## 2',3'-Cyclic UMP

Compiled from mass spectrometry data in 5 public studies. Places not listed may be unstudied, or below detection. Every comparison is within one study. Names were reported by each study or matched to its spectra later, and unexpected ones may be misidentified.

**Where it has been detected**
* feces (Homo sapiens)  1 study
* feces (Mus musculus)  1 study
* macrophages (Mus musculus)  1 study
* stomach contents (Mus musculus)  1 study
* proximal small intestine contents (Mus musculus)  1 study
* mid small intestine contents (Mus musculus)  1 study
* distal small intestine contents (Mus musculus)  1 study
* cecal contents (Mus musculus)  1 study
* colon contents (Mus musculus)  1 study
* hippocampus (Rattus norvegicus)  1 study

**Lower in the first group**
* luminal contents of the cecum of C57BL/6 mice | amoxicillin vs vehicle | 13× (n=6)
* luminal contents of the distal small intestine of C57BL/6 mice | amoxicillin vs vehicle | 3.5× (n=6)